**RCR2 (Protein RCR2) in Saccharomyces cerevisiae [Q03446]**

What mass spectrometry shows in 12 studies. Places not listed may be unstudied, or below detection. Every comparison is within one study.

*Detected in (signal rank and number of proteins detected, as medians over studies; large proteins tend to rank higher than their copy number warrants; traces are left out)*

  cultured cells [#2200 of 4200 (7 studies, 2000 to 2900)]

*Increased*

  Saccharomyces cerevisiae BY4741 cells | 2 h glycerol at 37°C vs glucose, wild type | 1.8× (n=4)
  vacuoles isolated from Saccharomyces cerevisiae cells | vps1 deletion vs wild type | 2.6× (n=3)

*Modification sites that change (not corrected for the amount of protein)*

  S189 phosphorylation (Q03446): W303 Saccharomyces cerevisiae cells synchronized in G1 with alpha factor and released | nocodazole mitotic arrest (90 min) vs early S-phase (30 min) after release from G1 | 1.4× lower (n=3)
  S189 phosphorylation (Q03446): Saccharomyces cerevisiae cells grown in SD medium | 8 days of starvation vs exponential growth, both untreated | 1.9× lower (n=3)
  S194 phosphorylation (Q03446): Saccharomyces cerevisiae wild-type cells grown in synthetic dextrose complete medium | nitrogen starvation vs exponential growth, wild type | 1.5× lower (n=6)
  S194 phosphorylation (Q03446): Saccharomyces cerevisiae BY4741 cells | starvation vs exponential growth | quantified only in Exponential (n=2)
  S196 phosphorylation (Q03446): Saccharomyces cerevisiae cells grown in SD medium | heat shock vs exponential growth, both untreated | quantified only in exponential untreated (n=3)